## Small ribosomal subunit protein bS20 (rpsT) in Escherichia coli

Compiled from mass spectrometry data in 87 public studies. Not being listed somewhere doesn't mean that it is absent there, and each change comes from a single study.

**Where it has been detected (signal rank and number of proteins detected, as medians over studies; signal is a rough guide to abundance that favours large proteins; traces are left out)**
- cultured cells (Escherichia coli with Escherichia phage hildybeyeler): no. 36 of 2400 (1 study)
- cultured cells (Escherichia coli with Escherichia virus T7): no. 59 of 2700 (1 study)
- biofilm: no. 120 of 2100 (2 studies, 35 to 200)
- cultured cells (Escherichia coli with Eggerthella lenta): no. 100 of 1300 (1 study)
- cultured cells: no. 140 of 1600 (71 studies, middle half 76 to 240)
- cultured cells (Escherichia coli with Piromyces finnis): no. 300 of 1600 (1 study)
- adhered cells: no. 260 of 1000 (1 study)
- SNU-C5 cells (Homo sapiens with Escherichia coli): no. 3400 of 9100 (1 study)

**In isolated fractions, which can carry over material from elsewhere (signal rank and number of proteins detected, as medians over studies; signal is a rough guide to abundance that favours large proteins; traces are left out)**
- cultured cells, soluble high molecular weight fraction: no. 8 of 1800 (1 study)
- cultured cells, 30S ribosomal particles: no. 19 of 1000 (1 study)
- cultured cells, ribosomes: no. 27 of 460 (2 studies, 13 to 41)
- cultured cells, 50S ribosomal subunits: no. 33 of 560 (1 study)
- cultured cells, 20S particles: no. 53 of 1100 (1 study)
- cultured cells, extracellular vesicles: no. 43 of 660 (2 studies, 21 to 65)
- cultured cells, 40S particles: no. 64 of 1000 (1 study)
- cultured cells, soluble fraction: no. 140 of 2100 (1 study)
- cultured cells, Tris/Triton X-100-soluble fraction: no. 86 of 820 (1 study)
- cultured cells, 50S ribosomal particles: no. 91 of 860 (1 study)
- cultured cells, insoluble fraction: no. 150 of 2000 (2 studies, 86 to 210)
- cultured cells, membrane vesicles, gradient fraction 4: no. 160 of 2000 (1 study)
- cultured cells, membrane vesicles, gradient fraction 5: no. 160 of 2000 (1 study)
- cultured cells, membrane vesicles, gradient fraction 6: no. 180 of 2000 (1 study)
- cultured cells, membrane vesicles, gradient fraction 7: no. 210 of 2000 (1 study)
- cultured cells, membrane vesicles, gradient fraction 11: no. 230 of 1900 (1 study)
- cultured cells, Tris-soluble fraction: no. 170 of 830 (1 study)
- cultured cells, OOPS interphase: no. 200 of 1100 (1 study)
- cultured cells, membrane vesicles: no. 240 of 1500 (1 study)
- cultured cells, membranes: no. 250 of 1600 (2 studies, 240 to 260)
- cultured cells, membrane vesicles, gradient fraction 3: no. 260 of 1600 (1 study)
- cultured cells, cell surface: no. 180 of 700 (1 study)
- cultured cells, membrane vesicles, gradient fraction 8: no. 320 of 2000 (1 study)

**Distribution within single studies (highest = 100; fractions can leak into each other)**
- fractions of cultured cells: membrane vesicles, gradient fraction 4 100, membrane vesicles, gradient fraction 5 93, membrane vesicles, gradient fraction 6 85, membrane vesicles, gradient fraction 7 72, down to membrane vesicles, gradient fraction 2 49
- fractions of cultured cells: Tris/Triton X-100-soluble fraction 100, Tris-soluble fraction 29, Tris/SDS-soluble fraction 25

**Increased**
- soft HA gel (44 Pa) vs stiffer HA gel (2 kPa) — Escherichia coli K-12 cells adhered for 3 h to hyaluronic acid hydrogels — 3-fold (n=3)
- 90 min outgrowth vs stationary phase (0 min) — Escherichia coli K-12 cells growing in LB — 5.7-fold (n=2)
- corramycin (0.125x MIC) vs DMSO — Escherichia coli ATCC 25922 cells grown in LB to early stationary phase — 1.5-fold (n=4)
- glucose plus casamino acids vs glucose only, strain LY177 — Escherichia coli cells grown in M9 minimal medium — 1.7-fold (n=3)
- lyophilized vs flash-frozen cell pellets before bead-beating — cultured Escherichia coli K-12 MG1655 cells grown in LB broth — 5.5-fold (n=5)
- EPEC-0 infection (2 h) vs uninfected — human SNU-C5 colorectal cancer cells — 11-fold (n=2)
- EPEC-1 infection (2 h) vs uninfected — human SNU-C5 colorectal cancer cells — 54-fold (n=2)
- EPEC-2 infection (2 h) vs uninfected — human SNU-C5 colorectal cancer cells — 46-fold (n=2)
- EPEC-1 TirAA infection (2 h) vs uninfected — human SNU-C5 colorectal cancer cells — 66-fold (n=2)

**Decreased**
- valine added vs no addition, editing-deficient IleRS with clpB deletion — Escherichia coli K-12 cells — 1.9-fold (n=4)
- periplasmic hGH production (Hbp signal peptide) vs empty vector — Escherichia coli W3110 Δrha cells carrying a rhamnose-inducible expression vector, grown in LB — 2.1-fold (n=3)
- periplasmic hGH production (OmpA signal peptide) vs empty vector — Escherichia coli W3110 Δrha cells carrying a rhamnose-inducible expression vector, grown in LB — 2.9-fold (n=3)
- nanopillar surface NW-850-5 vs smooth titanium control surface — Escherichia coli K12 cells recovered from titanium discs after 24 h — 1.6-fold (n=3)
- early stationary phase vs exponential phase — Escherichia coli K-12 DH5α cells grown in M9LB medium — 1.5-fold (n=3)
- early stationary phase vs exponential phase — OOPS interphase (protein-RNA adducts) from UV-cross-linked Escherichia coli K-12 DH5α cells grown in M9LB medium — 2.5-fold (n=3)
- tusA deletion vs wild type — Escherichia coli BW25113 cells grown anaerobically in LB with nitrate — 2.7-fold (n=3)
- mnmA deletion vs wild type — Escherichia coli BW25113 cells grown anaerobically in LB with nitrate — 1.9-fold (n=3)
- K4M-derived strains (cnFDH) vs K4e parent (psFDH), during mevalonate production — formatotrophic engineered Escherichia coli strains carrying a mevalonate pathway plasmid, grown on formate and glucose — 2.3-fold (n=4)
- K4M* strain vs K4e parental strain, during mevalonate production — engineered formatotrophic Escherichia coli K4 strains carrying the mevalonate pathway plasmid — 3-fold (n=4)
- evolved K4Me1 vs K4e parental strain, during mevalonate production — engineered formatotrophic Escherichia coli K4 strains carrying the mevalonate pathway plasmid — 1.7-fold (n=4)
- evolved K4Me2 vs K4e parental strain, during mevalonate production — engineered formatotrophic Escherichia coli K4 strains carrying the mevalonate pathway plasmid — 2.3-fold (n=4)
- K4M* strain vs K4e parental strain — engineered formatotrophic Escherichia coli K4 strains — 1.6-fold (n=3)
- evolved K4Me1 vs K4e parental strain — engineered formatotrophic Escherichia coli K4 strains — 1.6-fold (n=3)
- tolC ybjP double deletion vs wild type, stationary phase — Escherichia coli BW25113 cells grown in Mueller Hinton broth, stationary phase — 1.9-fold (n=3)

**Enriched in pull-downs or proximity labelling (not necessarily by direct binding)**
- Resc4 pull-down vs column without bait — soluble lysate of Escherichia coli on Ni-NTA columns — 4.8-fold (n=2)

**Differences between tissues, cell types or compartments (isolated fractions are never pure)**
- Tris/Triton X-100-soluble fraction vs Tris-soluble fraction — Escherichia coli K-12 MG1655 cells grown in LB to early stationary phase — 5-fold higher (n=3)
- outer membrane vesicles vs parent whole bacteria — Escherichia coli cultured cells — 5.1-fold higher (n=3)